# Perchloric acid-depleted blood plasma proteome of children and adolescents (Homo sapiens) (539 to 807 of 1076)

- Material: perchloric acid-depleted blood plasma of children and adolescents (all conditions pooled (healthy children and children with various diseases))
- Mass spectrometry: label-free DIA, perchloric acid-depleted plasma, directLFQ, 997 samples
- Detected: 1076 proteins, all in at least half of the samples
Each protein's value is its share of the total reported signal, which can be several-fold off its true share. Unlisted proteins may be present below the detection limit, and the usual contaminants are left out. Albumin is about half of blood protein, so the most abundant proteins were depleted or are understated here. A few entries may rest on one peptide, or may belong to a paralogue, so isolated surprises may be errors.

rank,gene,protein,share (ppm),detected in
539,PLXDC1,Plexin domain-containing protein 1,12,997/997
540,CD276,CD276 antigen,12,997/997
541,F10,Coagulation factor X,12,957/997
542,STK17A,Serine/threonine-protein kinase 17A,12,997/997
543,TFF3,Trefoil factor 3,12,987/997
544,IGKV1-17,Immunoglobulin kappa variable 1-17,12,951/997
545,IMPG2,Interphotoreceptor matrix proteoglycan 2,12,990/997
546,CST3,Cystatin-C,12,997/997
547,IFNAR2,Interferon alpha/beta receptor 2,12,992/997
548,PROZ,Vitamin K-dependent protein Z,12,987/997
549,TLN1,Talin-1,12,981/997
550,LBP,Lipopolysaccharide-binding protein,12,942/997
551,ART3,Ecto-ADP-ribosyltransferase 3,12,997/997
552,GAPDH,Glyceraldehyde-3-phosphate dehydrogenase,12,947/997
553,NID1,Nidogen-1,12,644/997
554,ADM,Pro-adrenomedullin,12,997/997
555,GJA4,Gap junction alpha-4 protein,12,797/997
556,DMP1,Dentin matrix acidic phosphoprotein 1,12,989/997
557,ADGRD1,Adhesion G-protein coupled receptor D1,11,997/997
558,HMGB1,High mobility group protein B1,11,996/997
559,IGHV1-8,Immunoglobulin heavy variable 1-8,11,803/997
560,IGKV2D-29,Immunoglobulin kappa variable 2D-29,11,883/997
561,SPON1,Spondin-1,11,997/997
562,COL14A1,Collagen alpha-1(XIV) chain,11,997/997
563,SLC4A1,Band 3 anion transport protein,11,812/997
564,FLNA,Filamin-A,11,997/997
565,IGHV1-2,Immunoglobulin heavy variable 1-2,11,846/997
566,IGHV3-38,Probable non-functional immunoglobulin heavy variable 3-38,11,996/997
567,CD84,SLAM family member 5,11,993/997
568,PDLIM5,PDZ and LIM domain protein 5,11,996/997
569,SCARA5,Scavenger receptor class A member 5,11,995/997
570,IGLV5-45,Immunoglobulin lambda variable 5-45,11,986/997
571,SIRPB1,Signal-regulatory protein beta-1,11,996/997
572,ELN,Elastin,11,994/997
573,SCGB1A1,Uteroglobin,11,978/997
574,HAVCR2,Hepatitis A virus cellular receptor 2,11,993/997
575,ZG16B,Pancreatic adenocarcinoma up-regulated factor,11,988/997
576,IGFBP6,Insulin-like growth factor-binding protein 6,11,996/997
577,MAPK1,Mitogen-activated protein kinase 1,11,922/997
578,NIPBL,Nipped-B-like protein,11,812/997
579,B2M,Beta-2-microglobulin,11,996/997
580,IGKV1D-39,Immunoglobulin kappa variable 1D-39,10,973/997
581,IGHV3-72,Immunoglobulin heavy variable 3-72,10,990/997
582,VWF,von Willebrand factor,10,658/997
583,BMP1,Bone morphogenetic protein 1,10,995/997
584,NID2,Nidogen-2,10,997/997
585,P0DOX3,Immunoglobulin delta heavy chain,10,923/997
586,PLAUR,Urokinase plasminogen activator surface receptor,10,995/997
587,CPN1,Carboxypeptidase N catalytic chain,10,928/997
588,SHBG,Sex hormone-binding globulin,10,946/997
589,TNFRSF14,Tumor necrosis factor receptor superfamily member 14,9.9,976/997
590,SLMAP,Sarcolemmal membrane-associated protein,9.9,756/997
591,CR2,Complement receptor type 2,9.8,943/997
592,XYLT1,Xylosyltransferase 1,9.8,997/997
593,EPM2A,Laforin,9.7,807/997
594,IGKV1-8,Immunoglobulin kappa variable 1-8,9.6,882/997
595,PI15,Peptidase inhibitor 15,9.5,969/997
596,EMILIN2,EMILIN-2,9.5,994/997
597,VEGFD,Vascular endothelial growth factor D,9.4,981/997
598,CA1,Carbonic anhydrase 1,9.4,805/997
599,GPT,Alanine aminotransferase 1,9.3,931/997
600,SLAMF7,SLAM family member 7,9.3,981/997
601,ATP1B1,Sodium/potassium-transporting ATPase subunit beta-1,9.3,995/997
602,F8,Coagulation factor VIII,9.2,985/997
603,CXCL12,Stromal cell-derived factor 1,9.2,990/997
604,CCN3,CCN family member 3,9.2,992/997
605,SPINK1,Serine protease inhibitor Kazal-type 1,9.2,940/997
606,CTSK,Cathepsin K,9.1,937/997
607,ASPH,Aspartyl/asparaginyl beta-hydroxylase,9,995/997
608,CCL15,C-C motif chemokine 15,8.9,997/997
609,LRRC25,Leucine-rich repeat-containing protein 25,8.8,997/997
610,COL12A1,Collagen alpha-1(XII) chain,8.8,915/997
611,IL1R1,Interleukin-1 receptor type 1,8.8,996/997
612,BIN2,Bridging integrator 2,8.8,993/997
613,IGDCC4,Immunoglobulin superfamily DCC subclass member 4,8.7,996/997
614,TNFSF8,Tumor necrosis factor ligand superfamily member 8,8.7,993/997
615,COL16A1,Collagen alpha-1(XVI) chain,8.7,996/997
616,HMGB2,High mobility group protein B2,8.7,991/997
617,FCER2,Low affinity immunoglobulin epsilon Fc receptor,8.7,986/997
618,GP6,Platelet glycoprotein VI,8.6,997/997
619,IGLV9-49,Immunoglobulin lambda variable 9-49,8.5,840/997
620,HMGB3,High mobility group protein B3,8.5,740/997
621,NRCAM,Neuronal cell adhesion molecule,8.4,993/997
622,ROBO4,Roundabout homolog 4,8.4,989/997
623,CD74,HLA class II histocompatibility antigen gamma chain,8.4,997/997
624,CD8A,T-cell surface glycoprotein CD8 alpha chain,8.4,989/997
625,P0DOX7,Immunoglobulin kappa light chain,8.3,879/997
626,IGLC7,Immunoglobulin lambda constant 7,8.3,787/997
627,OMD,Osteomodulin,8.2,950/997
628,HABP2,Factor VII-activating protease,8.2,739/997
629,CTSD,Cathepsin D,8.1,995/997
630,TIMP1,Metalloproteinase inhibitor 1,8.1,967/997
631,JUP,Junction plakoglobin,8.1,612/997
632,NUCB1,Nucleobindin-1,8.1,990/997
633,SPINK7,Serine protease inhibitor Kazal-type 7,8.1,994/997
634,NRGN,Neurogranin,8,996/997
635,IGHV3-64,Immunoglobulin heavy variable 3-64,7.9,811/997
636,ANPEP,Aminopeptidase N,7.9,979/997
637,LILRA2,Leukocyte immunoglobulin-like receptor subfamily A member 2,7.8,996/997
638,VIT,Vitrin,7.8,988/997
639,IL17RA,Interleukin-17 receptor A,7.8,993/997
640,NPC1,NPC intracellular cholesterol transporter 1,7.8,956/997
641,CTSF,Cathepsin F,7.8,948/997
642,ADIPOQ,Adiponectin,7.7,972/997
643,SORT1,Sortilin,7.6,997/997
644,ATP1B2,Sodium/potassium-transporting ATPase subunit beta-2,7.6,995/997
645,PLD4,5'-3' exonuclease PLD4,7.6,837/997
646,SCARA3,Scavenger receptor class A member 3,7.6,978/997
647,PODXL2,Podocalyxin-like protein 2,7.4,972/997
648,HGFAC,Hepatocyte growth factor activator serine protease,7.4,763/997
649,CRB2,Protein crumbs homolog 2,7.4,788/997
650,FAM3C,Protein FAM3C,7.4,996/997
651,TNFRSF1B,Tumor necrosis factor receptor superfamily member 1B,7.4,997/997
652,CDK2/CDK3,Cyclin-dependent kinase 2,7.4,890/997
653,FLNC,Filamin-C,7.4,994/997
654,ANGPTL3,Angiopoietin-related protein 3,7.2,954/997
655,FBLN1,Fibulin-1,7.2,954/997
656,LY6G6C,Lymphocyte antigen 6 complex locus protein G6c,7.2,956/997
657,IL6R,Interleukin-6 receptor subunit alpha,7.2,991/997
658,TXNDC17,Thioredoxin domain-containing protein 17,7.1,978/997
659,SCG2,Secretogranin-2,7.1,969/997
660,HNRNPC,Heterogeneous nuclear ribonucleoproteins C1/C2,7,980/997
661,TMA7B/TMA7,Translation machinery-associated protein 7B,7,899/997
662,FGFR3,Fibroblast growth factor receptor 3,7,994/997
663,ST6GAL2,"Beta-galactoside alpha-2,6-sialyltransferase 2",6.9,995/997
664,SUB1,Activated RNA polymerase II transcriptional coactivator p15,6.9,966/997
665,SERPINA11,Serpin A11,6.8,966/997
666,POSTN,Periostin,6.8,997/997
667,EFNB2,Ephrin-B2,6.7,992/997
668,CNPY3,Protein canopy homolog 3,6.7,934/997
669,CD99L2,CD99 antigen-like protein 2,6.7,997/997
670,IGLV3-25,Immunoglobulin lambda variable 3-25,6.6,965/997
671,MROH2B,Maestro heat-like repeat-containing protein family member 2B,6.6,969/997
672,COLEC11,Collectin-11,6.6,952/997
673,AHCYL2,Adenosylhomocysteinase 3,6.6,802/997
674,RPIA,Ribose-5-phosphate isomerase,6.5,866/997
675,CARD9,Caspase recruitment domain-containing protein 9,6.4,969/997
676,FCN3,Ficolin-3,6.4,603/997
677,IGKV3-7,Probable non-functional immunoglobulin kappa variable 3-7,6.4,867/997
678,PDGFA,Platelet-derived growth factor subunit A,6.4,997/997
679,SOD3,Extracellular superoxide dismutase [Cu-Zn],6.4,954/997
680,IGKJ1,Immunoglobulin kappa joining 1,6.4,711/997
681,OLFM1,Noelin,6.3,987/997
682,ISLR,Immunoglobulin superfamily containing leucine-rich repeat protein,6.3,584/997
683,EMILIN3,EMILIN-3,6.3,982/997
684,CAT,Catalase,6.2,729/997
685,MUC7,Mucin-7,6.2,861/997
686,CFHR4,Complement factor H-related protein 4,6.2,873/997
687,DLK1,Protein delta homolog 1,6.2,901/997
688,RTN4,Reticulon-4,6.1,985/997
689,ALDOA,Fructose-bisphosphate aldolase A,6.1,990/997
690,VSIG10,V-set and immunoglobulin domain-containing protein 10,6,996/997
691,LYZ,Lysozyme C,6,990/997
692,COMP,Cartilage oligomeric matrix protein,6,942/997
693,NGFR,Tumor necrosis factor receptor superfamily member 16,5.9,996/997
694,TPST2,Protein-tyrosine sulfotransferase 2,5.9,981/997
695,CALM2,Calmodulin-2,5.9,841/997
696,NEO1,Neogenin,5.9,984/997
697,PROC,Vitamin K-dependent protein C,5.8,818/997
698,PMEL,Melanocyte protein PMEL,5.8,972/997
699,EFNB1,Ephrin-B1,5.8,983/997
700,GPR158,Metabotropic glycine receptor,5.7,994/997
701,PDLIM7,PDZ and LIM domain protein 7,5.6,955/997
702,PRB3,Basic salivary proline-rich protein 3,5.6,983/997
703,CPQ,Carboxypeptidase Q,5.6,975/997
704,F11,Coagulation factor XI,5.5,663/997
705,PRDX6,Peroxiredoxin-6,5.5,606/997
706,ANG,Angiogenin,5.5,984/997
707,ST6GALNAC1,"Alpha-N-acetylgalactosaminide alpha-2,6-sialyltransferase 1",5.5,538/997
708,TFRC,Transferrin receptor protein 1,5.5,977/997
709,F13B,Coagulation factor XIII B chain,5.5,634/997
710,IL17RD,Interleukin-17 receptor D,5.5,959/997
711,S100A11,Protein S100-A11,5.5,989/997
712,SEMA4D,Semaphorin-4D,5.5,959/997
713,IGHV1-69-2,Immunoglobulin heavy variable 1-69-2,5.4,797/997
714,MST1,Hepatocyte growth factor-like protein,5.4,818/997
715,ADIRF,Adipogenesis regulatory factor,5.4,997/997
716,KLHDC1,Kelch domain-containing protein 1,5.4,921/997
717,CEACAM5,Cell adhesion molecule CEACAM5,5.3,966/997
718,GFRA1,GDNF family receptor alpha-1,5.3,994/997
719,LAIR1,Leukocyte-associated immunoglobulin-like receptor 1,5.3,991/997
720,CNDP1,Beta-Ala-His dipeptidase,5.3,567/997
721,SPINT1,Kunitz-type protease inhibitor 1,5.3,965/997
722,IGLV7-46,Immunoglobulin lambda variable 7-46,5.2,754/997
723,MRC2,C-type mannose receptor 2,5.2,967/997
724,FMOD,Fibromodulin,5.2,983/997
725,LASP1,LIM and SH3 domain protein 1,5.2,970/997
726,VIRMA,Protein virilizer homolog,5.2,799/997
727,COL5A1,Collagen alpha-1(V) chain,5.2,987/997
728,MARCKSL1,MARCKS-related protein,5.2,997/997
729,CLEC4F,C-type lectin domain family 4 member F,5.1,827/997
730,CTBS,Di-N-acetylchitobiase,5.1,974/997
731,CPSF3,Cleavage and polyadenylation specificity factor subunit 3,5.1,646/997
732,UBE2V2,Ubiquitin-conjugating enzyme E2 variant 2,5.1,986/997
733,BPI,Bactericidal permeability-increasing protein,5.1,872/997
734,NCR3LG1,Natural cytotoxicity triggering receptor 3 ligand 1,5,901/997
735,FLT3,Receptor-type tyrosine-protein kinase FLT3,5,984/997
736,BLVRB,Flavin reductase (NADPH),4.9,814/997
737,DPM1,Dolichol-phosphate mannosyltransferase subunit 1,4.9,991/997
738,PLIN4,Perilipin-4,4.9,925/997
739,MMP9,Matrix metalloproteinase-9,4.9,905/997
740,ABCA1,Phospholipid-transporting ATPase ABCA1,4.8,850/997
741,PSMD8,26S proteasome non-ATPase regulatory subunit 8,4.8,529/997
742,TIMD4,T-cell immunoglobulin and mucin domain-containing protein 4,4.8,855/997
743,IGHV3-43,Immunoglobulin heavy variable 3-43,4.8,718/997
744,ABCA12,Glucosylceramide transporter ABCA12,4.8,981/997
745,SLC13A4,Solute carrier family 13 member 4,4.8,953/997
746,B3GNT7,"UDP-GlcNAc:betaGal beta-1,3-N-acetylglucosaminyltransferase 7",4.8,979/997
747,KLRK1,NKG2-D type II integral membrane protein,4.7,994/997
748,IGLV5-39,Immunoglobulin lambda variable 5-39,4.6,849/997
749,QSOX1,Sulfhydryl oxidase 1,4.6,993/997
750,GNPTAB,N-acetylglucosamine-1-phosphotransferase subunits alpha/beta,4.6,980/997
751,ITIH5,Inter-alpha-trypsin inhibitor heavy chain H5,4.6,990/997
752,CTTN,Src substrate cortactin,4.5,679/997
753,WFDC2,WAP four-disulfide core domain protein 2,4.5,996/997
754,SUMO4,Small ubiquitin-related modifier 4,4.5,997/997
755,GPR37L1,G-protein coupled receptor 37-like 1,4.5,997/997
756,CORO1A,Coronin-1A,4.5,935/997
757,CX3CL1,Fractalkine,4.5,795/997
758,CR1,Complement receptor type 1,4.5,983/997
759,SCN3B,Sodium channel regulatory subunit beta-3,4.4,928/997
760,SEZ6L,Seizure 6-like protein,4.4,932/997
761,MAP4,Microtubule-associated protein 4,4.4,966/997
762,CAPN7,Calpain-7,4.4,948/997
763,RPL7A,Large ribosomal subunit protein eL8,4.4,988/997
764,CLCA1,Calcium-activated chloride channel regulator 1,4.4,704/997
765,FGFR4,Fibroblast growth factor receptor 4,4.3,882/997
766,LCP1,Plastin-2,4.3,727/997
767,FCGR1A,High affinity immunoglobulin gamma Fc receptor I,4.3,941/997
768,PRB1,Basic salivary proline-rich protein 1,4.3,965/997
769,IGHV2-5,Immunoglobulin heavy variable 2-5,4.2,775/997
770,CKAP5,Cytoskeleton-associated protein 5,4.2,990/997
771,COL18A1,Collagen alpha-1(XVIII) chain,4.2,965/997
772,HDGF,Hepatoma-derived growth factor,4.2,894/997
773,LSR,Lipolysis-stimulated lipoprotein receptor,4.2,984/997
774,CNTFR,Ciliary neurotrophic factor receptor subunit alpha,4.1,992/997
775,TNFRSF12A,Tumor necrosis factor receptor superfamily member 12A,4.1,990/997
776,PPIA,Peptidyl-prolyl cis-trans isomerase A,4.1,795/997
777,FZD5,Frizzled-5,4,946/997
778,CFL1,Cofilin-1,4,973/997
779,BMPR2,Bone morphogenetic protein receptor type-2,3.9,936/997
780,ANKLE2,Ankyrin repeat and LEM domain-containing protein 2,3.9,986/997
781,CCAR2,Cell cycle and apoptosis regulator protein 2,3.8,911/997
782,CACNA2D2,Voltage-dependent calcium channel subunit alpha-2/delta-2,3.8,957/997
783,RNASE3,Eosinophil cationic protein,3.8,981/997
784,IZUMO1,Izumo sperm-egg fusion protein 1,3.7,845/997
785,IL10RB,Interleukin-10 receptor subunit beta,3.7,813/997
786,PTPRK,Receptor-type tyrosine-protein phosphatase kappa,3.7,982/997
787,SLURP1,Secreted Ly-6/uPAR-related protein 1,3.7,595/997
788,SDCBP,Syntenin-1,3.7,884/997
789,PSCA,Prostate stem cell antigen,3.7,669/997
790,NACA,"Nascent polypeptide-associated complex subunit alpha, muscle-specific form",3.7,947/997
791,TNFRSF10C,Tumor necrosis factor receptor superfamily member 10C,3.7,992/997
792,CD28,T-cell-specific surface glycoprotein CD28,3.7,969/997
793,VIM,Vimentin,3.6,945/997
794,TFF2,Trefoil factor 2,3.6,967/997
795,PCNP,PEST proteolytic signal-containing nuclear protein,3.5,848/997
796,LRP1,Prolow-density lipoprotein receptor-related protein 1,3.5,980/997
797,CARHSP1,Calcium-regulated heat-stable protein 1,3.5,830/997
798,HLA-H,"Putative HLA class I histocompatibility antigen, alpha chain H",3.5,949/997
799,RCSD1,CapZ-interacting protein,3.5,981/997
800,RGMA,Repulsive guidance molecule A,3.5,924/997
801,FNDC1,Fibronectin type III domain-containing protein 1,3.5,946/997
802,ARPP19,cAMP-regulated phosphoprotein 19,3.5,953/997
803,CYP2J2,Cytochrome P450 2J2,3.5,798/997
804,LAMA4,Laminin subunit alpha-4,3.5,892/997
805,MARF1,Meiosis regulator and mRNA stability factor 1,3.4,528/997
806,SPRING1,SREBP regulating gene protein,3.4,965/997
807,YIF1B,Protein YIF1B,3.4,551/997